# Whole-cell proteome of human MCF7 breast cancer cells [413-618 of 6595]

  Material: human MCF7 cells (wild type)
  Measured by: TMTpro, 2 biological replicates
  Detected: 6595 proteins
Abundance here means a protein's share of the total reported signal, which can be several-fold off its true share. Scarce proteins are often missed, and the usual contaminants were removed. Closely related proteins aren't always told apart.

Pyruvate carboxylase, mitochondrial (PC): 0.05%; Microtubule-associated protein 4 (MAP4): 0.05%; Fanconi anemia group D2 protein (FANCD2): 0.05%; Inositol polyphosphate 4-phosphatase type II (INPP4B): 0.05%; Required for meiotic nuclear division protein 1 homolog (RMND1): 0.049%; Ubiquitin carboxyl-terminal hydrolase 9X (USP9X): 0.049%; Signal recognition particle receptor subunit alpha (SRPRA): 0.049%; Actin-related protein 3 (ACTR3): 0.049%; Endoplasmic reticulum resident protein 29 (ERP29): 0.049%; Ubiquitin carboxyl-terminal hydrolase 15 (USP15): 0.049%; RRP12-like protein (RRP12): 0.049%; Mitochondrial proton/calcium exchanger protein (LETM1): 0.049%; Glucosidase 2 subunit beta (PRKCSH): 0.049%; Periplakin (PPL): 0.049%; Sterol carrier protein 2 (SCP2): 0.048%.
Nuclear pore complex protein Nup155 (NUP155): 0.048%; Signal recognition particle subunit SRP68 (SRP68): 0.048%; Kynureninase (KYNU): 0.048%; FACT complex subunit SSRP1 (SSRP1): 0.048%; Vacuolar protein sorting-associated protein 35 (VPS35): 0.048%; Nck-associated protein 1 (NCKAP1): 0.048%; Large ribosomal subunit protein uL14 (RPL23): 0.048%; Inorganic pyrophosphatase (PPA1): 0.048%; Heterochromatin protein 1-binding protein 3 (HP1BP3): 0.048%; DNA repair protein RAD50 (RAD50): 0.048%; Zinc finger RNA-binding protein (ZFR): 0.048%; 2-oxoglutarate dehydrogenase complex component E1 (OGDH): 0.048%; Small ribosomal subunit protein uS4 (RPS9): 0.048%; Lysine--tRNA ligase (KARS1): 0.048%; Lon protease homolog, mitochondrial (LONP1): 0.048%.
Poly(U)-binding-splicing factor PUF60 (PUF60): 0.048%; Protein transport protein Sec16A (SEC16A): 0.048%; Inorganic pyrophosphatase 2, mitochondrial (PPA2): 0.048%; Shootin-1 (SHTN1): 0.048%; Inositol 1,4,5-trisphosphate-gated calcium channel ITPR3 (ITPR3): 0.048%; Polyribonucleotide nucleotidyltransferase 1, mitochondrial (PNPT1): 0.048%; Chloride intracellular channel protein 1 (CLIC1): 0.047%; Replication protein A 70 kDa DNA-binding subunit (RPA1): 0.047%; Protein scribble homolog (SCRIB): 0.047%; Splicing factor 3A subunit 1 (SF3A1): 0.047%; Cleavage stimulation factor subunit 3 (CSTF3): 0.047%; 26S proteasome non-ATPase regulatory subunit 3 (PSMD3): 0.047%; Methylmalonate-semialdehyde/malonate-semialdehyde dehydrogenase [acylating], mitochondrial (ALDH6A1): 0.047%; Vesicle-associated membrane protein-associated protein B/C (VAPB): 0.047%; Electron transfer flavoprotein subunit alpha, mitochondrial (ETFA): 0.047%.
La-related protein 1 (LARP1): 0.047%; Band 4.1-like protein 2 (EPB41L2): 0.047%; Unconventional myosin-Vc (MYO5C): 0.047%; RuvB-like 1 (RUVBL1): 0.047%; 26S proteasome non-ATPase regulatory subunit 4 (PSMD4): 0.047%; Peroxiredoxin-5, mitochondrial (PRDX5): 0.047%; DnaJ homolog subfamily C member 13 (DNAJC13): 0.047%; Pre-mRNA-processing factor 19 (PRPF19): 0.047%; 2,4-dienoyl-CoA reductase [(3E)-enoyl-CoA-producing], mitochondrial (DECR1): 0.047%; Tyrosine-protein phosphatase non-receptor type 1 (PTPN1): 0.046%; Leukocyte surface antigen CD47 (CD47): 0.046%; Small ribosomal subunit protein uS9 (RPS16): 0.046%; Nardilysin (NRDC): 0.046%; Protein phosphatase 1 regulatory subunit 12A (PPP1R12A): 0.046%; Nuclear pore complex protein Nup205 (NUP205): 0.046%.
Exportin-7 (XPO7): 0.046%; Small ribosomal subunit protein uS2 (RPSA): 0.046%; Transmembrane emp24 domain-containing protein 10 (TMED10): 0.045%; Serine/arginine-rich splicing factor 1 (SRSF1): 0.045%; Importin-7 (IPO7): 0.045%; Deoxyribonuclease TATDN1 (TATDN1): 0.045%; Tripeptidyl-peptidase 2 (TPP2): 0.045%; Crooked neck-like protein 1 (CRNKL1): 0.045%; Kinesin-1 heavy chain (KIF5B): 0.045%; Disco-interacting protein 2 homolog B (DIP2B): 0.045%; Glucose-6-phosphate isomerase (GPI): 0.045%; General transcription factor 3C polypeptide 1 (GTF3C1): 0.045%; Nuclear pore complex protein Nup93 (NUP93): 0.045%; Dynactin subunit 1 (DCTN1): 0.045%; Small ribosomal subunit protein uS15 (RPS13): 0.045%.
Alpha-aminoadipic semialdehyde dehydrogenase (ALDH7A1): 0.045%; Junction plakoglobin (JUP): 0.045%; Receptor-type tyrosine-protein phosphatase F (PTPRF): 0.045%; Glutathione reductase, mitochondrial (GSR): 0.045%; U3 small nucleolar RNA-associated protein 14 homolog A (UTP14A): 0.045%; Far upstream element-binding protein 1 (FUBP1): 0.044%; Aminoacyl tRNA synthase complex-interacting multifunctional protein 1 (AIMP1): 0.044%; DnaJ homolog subfamily A member 2 (DNAJA2): 0.044%; Lysine-specific histone demethylase 1A (KDM1A): 0.044%; Enoyl-CoA delta isomerase 2 (ECI2): 0.044%; Parathymosin (PTMS): 0.044%; Synapse-associated protein 1 (SYAP1): 0.044%; RNA-binding protein 14 (RBM14): 0.044%; B-cell receptor-associated protein 31 (BCAP31): 0.044%; Ras-related protein Rab-18 (RAB18): 0.044%.
Guanine nucleotide-binding protein G(s) subunit alpha isoforms XLas (GNAS): 0.044%; Insulin-degrading enzyme (IDE): 0.044%; HEAT repeat-containing protein 6 (HEATR6): 0.044%; Ornithine aminotransferase, mitochondrial (OAT): 0.044%; Nuclear cap-binding protein subunit 1 (NCBP1): 0.044%; Eukaryotic translation initiation factor 2A (EIF2A): 0.044%; Copine-3 (CPNE3): 0.044%; Signal transducer and activator of transcription 1-alpha/beta (STAT1): 0.044%; Cullin-1 (CUL1): 0.044%; Transport and Golgi organization protein 1 homolog (MIA3): 0.044%; Large ribosomal subunit protein uL1 (RPL10A): 0.043%; Fumarate hydratase, mitochondrial (FH): 0.043%; Dolichyl-diphosphooligosaccharide--protein glycosyltransferase subunit STT3A (STT3A): 0.043%; Enhancer of mRNA-decapping protein 4 (EDC4): 0.043%; Coronin-1B (CORO1B): 0.043%.
Cleavage and polyadenylation specificity factor subunit 1 (CPSF1): 0.043%; Inverted formin-2 (INF2): 0.043%; Glyoxalase domain-containing protein 4 (GLOD4): 0.043%; Succinate--CoA ligase [GDP-forming] subunit beta, mitochondrial (SUCLG2): 0.043%; Eukaryotic translation initiation factor 5 (EIF5): 0.043%; Protein S100-A14 (S100A14): 0.043%; Clustered mitochondria protein homolog (CLUH): 0.043%; Interferon-induced, double-stranded RNA-activated protein kinase (EIF2AK2): 0.043%; AP-2 complex subunit beta (AP2B1): 0.043%; Protein S100-A13 (S100A13): 0.042%; Aspartate aminotransferase, cytoplasmic (GOT1): 0.042%; Paired amphipathic helix protein Sin3a (SIN3A): 0.042%; Omega-amidase NIT2 (NIT2): 0.042%; RuvB-like 2 (RUVBL2): 0.042%; Glycerol-3-phosphate dehydrogenase 1-like protein (GPD1L): 0.042%.
Large ribosomal subunit protein uL5 (RPL11): 0.042%; Histone H1.10 (H1-10): 0.042%; Trifunctional purine biosynthetic protein adenosine-3 (GART): 0.042%; Serine/threonine-protein phosphatase 2A activator (PTPA): 0.042%; Large ribosomal subunit protein eL18 (RPL18): 0.042%; 2-oxoadipate dehydrogenase complex component E1 (DHTKD1): 0.042%; 26S proteasome non-ATPase regulatory subunit 12 (PSMD12): 0.042%; Parkinson disease protein 7 (PARK7): 0.042%; Hydroxymethylglutaryl-CoA synthase, cytoplasmic (HMGCS1): 0.042%; Carnitine O-palmitoyltransferase 2, mitochondrial (CPT2): 0.042%; Eukaryotic translation initiation factor 2 subunit 1 (EIF2S1): 0.042%; N-acetylglucosamine-6-sulfatase (GNS): 0.042%; Sarcoplasmic/endoplasmic reticulum calcium ATPase 3 (ATP2A3): 0.042%; Cytochrome P450 20A1 (CYP20A1): 0.041%; Nucleosome assembly protein 1-like 1 (NAP1L1): 0.041%.
Protein LYRIC (MTDH): 0.041%; A-kinase anchor protein 9 (AKAP9): 0.041%; Regulator of nonsense transcripts 1 (UPF1): 0.041%; Cullin-3 (CUL3): 0.041%; Valine--tRNA ligase (VARS1): 0.041%; Trifunctional enzyme subunit beta, mitochondrial (HADHB): 0.041%; Kinetochore-associated protein 1 (KNTC1): 0.041%; Isopentenyl-diphosphate Delta-isomerase 1 (IDI1): 0.041%; Eukaryotic translation initiation factor 5A-1 (EIF5A): 0.041%; pre-rRNA 2'-O-ribose RNA methyltransferase FTSJ3 (FTSJ3): 0.041%; Signal recognition particle subunit SRP72 (SRP72): 0.041%; Unconventional myosin-Ic (MYO1C): 0.041%; Methylmalonyl-CoA mutase, mitochondrial (MMUT): 0.041%; Heterogeneous nuclear ribonucleoprotein A1 (HNRNPA1): 0.041%; E3 ubiquitin/ISG15 ligase TRIM25 (TRIM25): 0.041%.
Adenosine kinase (ADK): 0.041%; Large ribosomal subunit protein eL28 (RPL28): 0.041%; Peroxiredoxin-like 2A (PRXL2A): 0.041%; Dystonin (DST): 0.041%; Constitutive coactivator of PPAR-gamma-like protein 1 (FAM120A): 0.04%; Peripheral plasma membrane protein CASK (CASK): 0.04%; Poly(rC)-binding protein 1 (PCBP1): 0.04%; Nuclear protein localization protein 4 homolog (NPLOC4): 0.04%; Small subunit processome component 20 homolog (UTP20): 0.04%; Leucine-rich repeat-containing protein 59 (LRRC59): 0.04%; Spectrin beta chain, non-erythrocytic 2 (SPTBN2): 0.04%; Coronin-1C (CORO1C): 0.04%; SUMO-activating enzyme subunit 1 (SAE1): 0.04%; Ras-related protein Rab-21 (RAB21): 0.04%; Small ribosomal subunit protein eS8 (RPS8): 0.04%.
tRNA methyltransferase 10 homolog C (TRMT10C): 0.04%; Large ribosomal subunit protein uL18 (RPL5): 0.04%; Endoplasmic reticulum transmembrane helix translocase (ATP13A1): 0.04%; Polyadenylate-binding protein 1 (PABPC1): 0.04%; Long-chain fatty acid transport protein 2 (SLC27A2): 0.04%; Creatine kinase U-type, mitochondrial (CKMT1A): 0.04%; 26S proteasome regulatory subunit 4 (PSMC1): 0.04%; Dolichyl-diphosphooligosaccharide--protein glycosyltransferase 48 kDa subunit (DDOST): 0.04%; Protein Hook homolog 1 (HOOK1): 0.04%; Epidermal growth factor receptor substrate 15-like 1 (EPS15L1): 0.04%; Inosine-5'-monophosphate dehydrogenase 2 (IMPDH2): 0.039%; Tyrosine-protein kinase BAZ1B (BAZ1B): 0.039%; Ras GTPase-activating-like protein IQGAP3 (IQGAP3): 0.039%; Lamina-associated polypeptide 2, isoform alpha (TMPO): 0.039%; Aspartate aminotransferase, mitochondrial (GOT2): 0.039%.
Tight junction protein 2 (TJP2): 0.039%; Telomere-associated protein RIF1 (RIF1): 0.039%; START domain-containing protein 10 (STARD10): 0.039%; Acylamino-acid-releasing enzyme (APEH): 0.039%; Lanosterol synthase (LSS): 0.039%; Translocation protein SEC63 homolog (SEC63): 0.039%; Protein PRRC2C (PRRC2C): 0.039%; Nuclear pore complex protein Nup133 (NUP133): 0.039%; Ubiquitin-like modifier-activating enzyme ATG7 (ATG7): 0.039%; Protein HTATIP2 (HTATIP2): 0.039%; Ribosomal L1 domain-containing protein 1 (RSL1D1): 0.039%; Elongation factor G, mitochondrial (GFM1): 0.039%; Serine/threonine-protein kinase mTOR (MTOR): 0.039%; Endosome/lysosome-associated apoptosis and autophagy regulator 1 (ELAPOR1): 0.039%; RNA-binding protein 12 (RBM12): 0.039%.
Adenylate kinase 2, mitochondrial (AK2): 0.039%; Protein phosphatase 1G (PPM1G): 0.039%; ATP synthase peripheral stalk subunit OSCP, mitochondrial (ATP5PO): 0.039%; Malectin (MLEC): 0.039%; Golgi-specific brefeldin A-resistance guanine nucleotide exchange factor 1 (GBF1): 0.039%; Rho-associated protein kinase 2 (ROCK2): 0.038%; Eukaryotic translation initiation factor 3 subunit I (EIF3I): 0.038%; Sorting nexin-5 (SNX5): 0.038%; Elongator complex protein 1 (ELP1): 0.038%; Oxysterol-binding protein 1 (OSBP): 0.038%; Nuclear pore complex protein Nup98-Nup96 (NUP98): 0.038%.